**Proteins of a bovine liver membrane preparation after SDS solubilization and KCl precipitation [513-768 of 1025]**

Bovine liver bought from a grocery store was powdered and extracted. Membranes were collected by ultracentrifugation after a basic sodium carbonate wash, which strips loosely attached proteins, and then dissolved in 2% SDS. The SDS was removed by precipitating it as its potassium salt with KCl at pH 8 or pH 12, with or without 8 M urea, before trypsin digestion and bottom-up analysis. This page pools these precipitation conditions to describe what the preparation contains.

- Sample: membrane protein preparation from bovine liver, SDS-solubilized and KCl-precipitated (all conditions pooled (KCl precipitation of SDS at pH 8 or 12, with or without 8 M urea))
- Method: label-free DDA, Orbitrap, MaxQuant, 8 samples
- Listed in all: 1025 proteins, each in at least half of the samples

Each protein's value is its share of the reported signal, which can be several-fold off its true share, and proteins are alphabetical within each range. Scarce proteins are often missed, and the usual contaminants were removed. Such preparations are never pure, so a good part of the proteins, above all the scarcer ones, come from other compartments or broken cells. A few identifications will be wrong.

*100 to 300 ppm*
A4IFI0 (Ig-like domain-containing protein); ACAT2 (acetyl-CoA C-acetyltransferase); AGMAT (Agmatinase); AKR1D1 (Aldo-keto reductase family 1 member D1); ALDH8A1 (2-aminomuconic semialdehyde dehydrogenase): usual location: cytoplasm; ALG5 (dolichyl-phosphate beta-glucosyltransferase); ANXA13 (Annexin); ARL6IP5 (PRA1 family protein 3): usual location: endoplasmic reticulum and cell membrane; ATL3 (Atlastin GTPase 3); ATP1B3 (Sodium/potassium-transporting ATPase subunit beta-3): usual location: apical cell membrane and basolateral cell membrane.
BASP1 (Brain acid soluble protein 1): usual location: cell membrane and cell projection; BBOX1 (gamma-butyrobetaine dioxygenase); C1QBP (Complement component 1 Q subcomponent-binding protein, mitochondrial): usual location: mitochondrion and nucleus; CA3 (Carbonic anhydrase 3): usual location: cytoplasm; CAPZA2 (F-actin-capping protein subunit alpha-2); CD81 (CD81 antigen): usual location: cell membrane and basolateral cell membrane; CFI (Complement factor I); CNPY2 (Canopy 2 homolog (Zebrafish)); CTNNA1 (Catenin alpha-1): usual location: cytoplasm and cytoskeleton; DES (Desmin): usual location: cytoplasm and myofibril.
DPYSL2 (Dihydropyrimidinase-related protein 2): usual location: cytoplasm and cytosol; EEF1D (Elongation factor 1-delta); F9 (Coagulation factor IX): usual location: secreted; FDFT1 (Squalene synthase); FLOT2 (Flotillin-2): usual location: cell membrane and membrane; GNAS (Guanine nucleotide-binding protein G(s) subunit alpha isoforms short): usual location: cell membrane; GNB2 (Guanine nucleotide-binding protein G(I)/G(S)/G(T) subunit beta-2): usual location: cytoplasm and perinuclear region; GOT2 (Aspartate aminotransferase, mitochondrial): usual location: mitochondrion and cell membrane; GPI (Glucose-6-phosphate isomerase): usual location: cytoplasm and secreted; GSTM2 (Glutathione S-transferase).
HNRNPD (Heterogeneous nuclear ribonucleoprotein D); ICAM1 (Intercellular adhesion molecule 1): usual location: membrane; ITGB1 (Integrin beta-1): usual location: cell membrane and cell projection; LGALS1 (Galectin-1): usual location: secreted and extracellular space; LMNA (Lamin A/C); LOC100138908 (UDP-glucuronosyltransferase); LOC113883749 (Cytochrome P450 3A); LOC113884309 (Erlin); LOC515570 (Prealbumin-like fold domain-containing protein); LOC540544 (UDP-glucuronosyltransferase).
MAT2A (S-adenosylmethionine synthase); MPC2 (Mitochondrial pyruvate carrier); MPDU1 (Mannose-P-dolichol utilization defect 1 protein); NAMPT (Nicotinamide phosphoribosyltransferase); NCLN (Nicalin); NDUFA7 (NADH dehydrogenase [ubiquinone] 1 alpha subcomplex subunit 7): usual location: mitochondrion; NDUFB3 (NADH dehydrogenase [ubiquinone] 1 beta subcomplex subunit 3): usual location: mitochondrion; NDUFS5 (NADH dehydrogenase [ubiquinone] iron-sulfur protein 5): usual location: mitochondrion; NDUFS6 (NADH dehydrogenase [ubiquinone] iron-sulfur protein 6, mitochondrial): usual location: mitochondrion; NDUFV2 (NADH dehydrogenase [ubiquinone] flavoprotein 2, mitochondrial): usual location: mitochondrion.
NHERF1 (Na(+)/H(+) exchange regulatory cofactor NHE-RF1): usual location: cytoplasm and apical cell membrane; OTC (Ornithine transcarbamylase, mitochondrial): usual location: mitochondrion; PARK7 (Parkinson disease protein 7 homolog): usual location: cell membrane and cytoplasm; PCK2 (phosphoenolpyruvate carboxykinase (GTP)); PDZK1 (Na(+)/H(+) exchange regulatory cofactor NHE-RF3): usual location: membrane and cell membrane; PEX14 (Peroxisomal membrane protein PEX14); PKLR (Pyruvate kinase); PLG (Plasminogen): usual location: secreted; PNP (Purine nucleoside phosphorylase): usual location: cytoplasm; PRDX5 (Peroxiredoxin-5, mitochondrial): usual location: mitochondrion and cytoplasm.
PRKCSH (Glucosidase 2 subunit beta): usual location: endoplasmic reticulum; PSAP (Prosaposin): usual location: lysosome and secreted; PSMB3 (Proteasome subunit beta type-3): usual location: cytoplasm and nucleus; PSMC1 (Proteasome 26S ATPase subunit 1); PSMC5 (26S proteasome regulatory subunit 8): usual location: cytoplasm and nucleus; PSMC6 (26S proteasome regulatory subunit 10B): usual location: cytoplasm and nucleus; PSMD13 (26S proteasome non-ATPase regulatory subunit 13); PYCR3 (Pyrroline-5-carboxylate reductase 3): usual location: cytoplasm; RNH1 (Ribonuclease inhibitor); RPL10/RPL10L (Large ribosomal subunit protein uL16): usual location: cytoplasm.
RPL15 (Large ribosomal subunit protein eL15): usual location: cytoplasm; RPL18 (Large ribosomal subunit protein eL18): usual location: cytoplasm and cytosol; RPL18A (Large ribosomal subunit protein eL20): usual location: cytoplasm; RPL21 (Large ribosomal subunit protein eL21); RPLP0 (60S acidic ribosomal protein P0); RPS27 (Small ribosomal subunit protein eS27): usual location: cytoplasm and nucleus; RPS5 (Small ribosomal subunit protein uS7): usual location: cytoplasm and nucleus; RTN3 (Reticulon-3): usual location: endoplasmic reticulum and Golgi; S100A8 (Protein S100-A8): usual location: secreted and cytoplasm; SAR1B/SAR1A (Small COPII coat GTPase SAR1B): usual location: endoplasmic reticulum and Golgi.
SLC39A14 (Metal cation symporter ZIP14): usual location: cell membrane and apical cell membrane; SRSF2 (Serine/arginine-rich splicing factor 2): usual location: nucleus and nucleoplasm; SRSF3 (Serine/arginine-rich splicing factor 3): usual location: nucleus and cytoplasm; SSR4 (Translocon-associated protein subunit delta): usual location: endoplasmic reticulum; STAT1 (Signal transducer and activator of transcription); STAT3 (Signal transducer and activator of transcription 3): usual location: cytoplasm and nucleus; STIM1 (Stromal interaction molecule 1): usual location: cell membrane and endoplasmic reticulum; STT3A (Dolichyl-diphosphooligosaccharide--protein glycosyltransferase subunit STT3A): usual location: endoplasmic reticulum; SUCLG1 (Succinate--CoA ligase [ADP/GDP-forming] subunit alpha, mitochondrial): usual location: mitochondrion; SULT2A1 (Sulfotransferase).
SUOX (sulfite oxidase); TGOLN2 (TGOLN2 protein); TIMM13 (Mitochondrial import inner membrane translocase subunit); TMED4 (Transmembrane p24 trafficking protein 4); TUBA1C (Tubulin alpha-1C chain): usual location: cytoplasm and cytoskeleton; TUBB4A (Tubulin beta-4A chain): usual location: cytoplasm and cytoskeleton; UPB1 (Beta-ureidopropionase 1); UROC1 (urocanate hydratase); VAPA (Vesicle-associated membrane protein-associated protein A): usual location: endoplasmic reticulum and cell junction; WDR1 (WD repeat-containing protein 1): usual location: cytoplasm and cytoskeleton.
YWHAB (14-3-3 protein beta/alpha): usual location: cytoplasm and melanosome; YWHAG (14-3-3 protein gamma): usual location: cytoplasm and cytosol.

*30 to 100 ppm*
A1CF (APOBEC1 complementation factor); ABCC2 (ABC-type glutathione-S-conjugate transporter); ABCD3 (ATP binding cassette subfamily D member 3); ABHD1 (Protein ABHD1): usual location: membrane; ABHD14B (Putative protein-lysine deacylase ABHD14B): usual location: cytoplasm and nucleus; ACAD8 (Isobutyryl-CoA dehydrogenase, mitochondrial): usual location: mitochondrion; ACOX2 (Acyl-coenzyme A oxidase); ACTR3 (Actin-related protein 3): usual location: cytoplasm and cytoskeleton; ACY1 (N-acyl-aliphatic-L-amino acid amidohydrolase); ADK (Adenosine kinase); ALCAM (CD166 antigen): usual location: cell membrane and cell projection; ANXA11 (Annexin A11): usual location: cytoplasm and melanosome; APMAP (Adipocyte plasma membrane-associated protein): usual location: membrane; APOA4 (Apolipoprotein A-IV): usual location: secreted; ARHGDIA (Rho GDP-dissociation inhibitor 1): usual location: cytoplasm; ATP5MG (ATP synthase F(0) complex subunit g, mitochondrial): usual location: mitochondrion; ATP5MK (ATP synthase F(0) complex subunit k, mitochondrial): usual location: mitochondrion; BCAP29 (B-cell receptor-associated protein 29): usual location: endoplasmic reticulum; BLVRB (Flavin reductase (NADPH)): usual location: cytoplasm; C8H9ORF46 (Chromosome 9 open reading frame 46 ortholog); CAMK2D (Calcium/calmodulin-dependent protein kinase type II subunit delta): usual location: cell membrane and sarcolemma; CAPNS1 (Calpain small subunit 1): usual location: cytoplasm and cell membrane.
CASTOR1 (Cytosolic arginine sensor for mTORC1 subunit 1): usual location: cytoplasm and cytosol; CCDC47 (PAT complex subunit CCDC47): usual location: endoplasmic reticulum and rough endoplasmic reticulum membrane; CEACAM1 (Carcinoembryonic antigen-related cell adhesion molecule 1 isoform 3L); CES2 (Carboxylic ester hydrolase); CGN1 (Conglutinin); CHCHD3 (MICOS complex subunit MIC19): usual location: mitochondrion and cytoplasm; CHMP4B (CHMP4B protein); CHP1 (Calcineurin B homologous protein 1): usual location: nucleus and cytoplasm; CKB (Creatine kinase B-type): usual location: cytoplasm and cytosol; COA3 (Cytochrome c oxidase assembly factor 3 homolog, mitochondrial): usual location: mitochondrion; COPA (Coatomer subunit alpha): usual location: cytoplasm and Golgi; COX7A2L (Cytochrome c oxidase subunit 7A2-like, mitochondrial): usual location: mitochondrion; CRELD2 (Protein disulfide isomerase CRELD2): usual location: endoplasmic reticulum; CRYZ (Zeta-crystallin): usual location: cytoplasm; CYP4V2 (Cytochrome P450, family 4, subfamily V, polypeptide 2); DDT (D-dopachrome decarboxylase): usual location: cytoplasm; DHTKD1 (2-oxoadipate dehydrogenase complex component E1); DHX9 (ATP-dependent RNA helicase A): usual location: nucleus and nucleoplasm; DYNC1H1 (Dynein cytoplasmic 1 heavy chain 1); EEF1G (Elongation factor 1-gamma); EHD1 (EH domain-containing protein 1): usual location: recycling endosome membrane and early endosome membrane; EIF3C (Eukaryotic translation initiation factor 3 subunit C): usual location: cytoplasm.
EIF5A (Eukaryotic translation initiation factor 5A-1): usual location: cytoplasm and nucleus; ENOSF1 (Mitochondrial enolase superfamily member 1): usual location: mitochondrion; EPCAM (Epithelial cell adhesion molecule): usual location: lateral cell membrane and cell junction; EPRS1 (Glutamyl-prolyl-tRNA synthetase 1); ERMP1 (Endoplasmic reticulum metallopeptidase 1); ETFA (Electron transfer flavoprotein subunit alpha); FADS6 (Fatty acid desaturase 6): usual location: membrane; FLNA (Filamin A); FLNB (Filamin B); FLOT1 (Flotillin-1): usual location: cell membrane and endosome; FN1 (Fibronectin): usual location: secreted and extracellular space; GALM (Galactose mutarotase): usual location: cytoplasm; GBE1 (1,4-alpha-glucan branching enzyme); GET3 (ATPase GET3): usual location: cytoplasm and endoplasmic reticulum; GGT1 (Glutathione hydrolase); GLUL (Glutamine synthetase): usual location: cytoplasm and cytosol; GOT1 (Aspartate aminotransferase, cytoplasmic): usual location: cytoplasm; GSR (Glutathione-disulfide reductase); GYS2 (Glycogen [starch] synthase); HAAO (3-hydroxyanthranilate 3,4-dioxygenase): usual location: cytoplasm and cytosol; HACL1 (2-hydroxyacyl-CoA lyase); HAO2 (2-Hydroxyacid oxidase 2): usual location: peroxisome.
HMGB1 (High mobility group protein B1): usual location: nucleus and chromosome; HNRNPH1 (Heteroous nuclear ribonucleoprotein H1); HNRNPM (Heteroous nuclear ribonucleoprotein M); HSD17B7 (3beta-hydroxysteroid 3-dehydrogenase); HYOU1 (Hypoxia up-regulated protein 1); IGJ (Immunoglobulin J chain); ITGA6 (Uncharacterized protein); ITGB2 (Integrin beta-2): usual location: cell membrane and membrane raft; ITIH2 (Inter-alpha-trypsin inhibitor heavy chain 2); KARS1 (Lysine--tRNA ligase); KYNU (Kynureninase); LACTB (Serine beta-lactamase-like protein LACTB, mitochondrial): usual location: mitochondrion; LAMP1 (Lysosome-associated membrane glycoprotein 1): usual location: lysosome and endosome membrane; LETM1 (Mitochondrial proton/calcium exchanger protein): usual location: mitochondrion; LGALS3BP (Galectin-3-binding protein): usual location: secreted and extracellular space; LOC113894344 (UDP-glucuronosyltransferase); MAL2 (Protein MAL2): usual location: cell membrane and apical cell membrane; MGLL (Monoglyceride lipase); MIA2 (SH3 domain-containing protein); MMUT (Methylmalonyl-CoA mutase, mitochondrial): usual location: mitochondrion and cytoplasm; MSN (Moesin): usual location: cell membrane and cytoplasm; MT-CO2 (Cytochrome c oxidase subunit 2): usual location: mitochondrion.
MVK (Mevalonate kinase): usual location: cytoplasm and peroxisome; NAPRT (Nicotinate phosphoribosyltransferase): usual location: cytoplasm and cytosol; NARS (Asparagine--tRNA ligase, cytoplasmic): usual location: cytoplasm; NASP (Aldo-keto reductase family 1 member A1); NAT1 (Arylamine N-acetyltransferase 1): usual location: cytoplasm; NDUFA10 (NADH dehydrogenase [ubiquinone] 1 alpha subcomplex subunit 10, mitochondrial): usual location: mitochondrion; NDUFA13 (NADH dehydrogenase [ubiquinone] 1 alpha subcomplex subunit 13): usual location: mitochondrion and nucleus; NDUFA6 (NADH dehydrogenase [ubiquinone] 1 alpha subcomplex subunit 6): usual location: mitochondrion; NDUFB11 (NADH dehydrogenase [ubiquinone] 1 beta subcomplex subunit 11, mitochondrial): usual location: mitochondrion; NDUFS8 (NADH dehydrogenase [ubiquinone] iron-sulfur protein 8, mitochondrial): usual location: mitochondrion; PACSIN3 (Protein kinase C and casein kinase substrate in neurons 3); PDLIM5 (PDZ and LIM domain 5); PGFSL2 (Prostaglandin F synthase-like2 protein); PLA2G12B (Phospholipase A2 group XIIB); PON2 (Serum paraoxonase/arylesterase 2): usual location: membrane; PRDX1 (Peroxiredoxin-1): usual location: cytoplasm; PSMB2 (Proteasome subunit beta type-2): usual location: cytoplasm and nucleus; PSMB4 (Proteasome subunit beta type-4): usual location: cytoplasm and nucleus; PSMB7 (Proteasome subunit beta type-7): usual location: cytoplasm and nucleus; PSMC2 (26S proteasome regulatory subunit 7): usual location: cytoplasm and nucleus; PSMC3 (Proteasome 26S subunit, ATPase 3); PSMD11 (26S proteasome non-ATPase regulatory subunit 11): usual location: nucleus and cytoplasm.
PSMD12 (26S proteasome non-ATPase regulatory subunit 12); PTGR1 (Prostaglandin reductase 1): usual location: cytoplasm; QPRT (Nicotinate-nucleotide pyrophosphorylase [carboxylating]); RAN (GTP-binding nuclear protein Ran): usual location: nucleus and cytoplasm; RHOA/RHOC (Transforming protein RhoA): usual location: cell membrane and cytoplasm; RHOG (Ras homolog family member G); RPL13A (Large ribosomal subunit protein uL13): usual location: cytoplasm; RPL23 (Large ribosomal subunit protein uL14): usual location: cytoplasm; RPL30 (Large ribosomal subunit protein eL30): usual location: cytoplasm; RPL32 (Large ribosomal subunit protein eL32): usual location: cytoplasm; RPL35 (Large ribosomal subunit protein uL29): usual location: cytoplasm; RPS23 (Small ribosomal subunit protein uS12): usual location: cytoplasm and cytosol; RPS24 (Small ribosomal subunit protein eS24): usual location: cytoplasm and nucleus; SACM1L (Phosphatidylinositol-3-phosphatase SAC1): usual location: endoplasmic reticulum and Golgi; SDF2L1 (Stromal cell-derived factor 2-like protein 1): usual location: endoplasmic reticulum; SEC22B (SEC22 homolog B, vesicle trafficking protein); SEC23A (Protein transport protein Sec23A): usual location: cytoplasmic vesicle and copii-coated vesicle membrane; SEC31A (Protein transport protein Sec31A); SEL1L (SEL1L adaptor subunit of ERAD E3 ubiquitin ligase); SEPTIN2 (Septin-2): usual location: cytoplasm and cytoskeleton; SEPTIN7 (Septin-7): usual location: cytoplasm and chromosome; SLC25A1 (Tricarboxylate transport protein, mitochondrial): usual location: mitochondrion.
SLC25A11 (Mitochondrial 2-oxoglutarate/malate carrier protein): usual location: mitochondrion; SLC25A5 (ADP/ATP translocase 2): usual location: mitochondrion and membrane; SLC25A6 (ADP/ATP translocase 3): usual location: mitochondrion and membrane; SLCO1B4 (Solute carrier organic anion transporter family member); SNX2 (Sorting nexin-2): usual location: early endosome membrane and cell projection; SNX5 (Sorting nexin-5): usual location: endosome and early endosome; SPCS1 (Signal peptidase complex subunit 1): usual location: endoplasmic reticulum; SPCS2 (Signal peptidase complex subunit 2); SPTA1 (Spectrin alpha, erythrocytic 1); TIMM9 (Mitochondrial import inner membrane translocase subunit Tim9): usual location: mitochondrion; TKFC (Triokinase/FMN cyclase); TKT (Transketolase); TMED5 (Transmembrane emp24 domain-containing protein 5): usual location: endoplasmic reticulum and Golgi; TMEM43 (Transmembrane protein 43); TOR1AIP2 (Torsin 1A interacting protein 2); TPM4 (Tropomyosin alpha-4 chain); TST (Thiosulfate sulfurtransferase): usual location: mitochondrion; TXNDC17 (Thioredoxin domain-containing protein 17); UGT3A1 (UDP-glucuronosyltransferase 3A1): usual location: membrane; USO1 (General vesicular transport factor p115): usual location: cytoplasm and cytosol; USP5 (ubiquitinyl hydrolase 1); VTN (Vitronectin).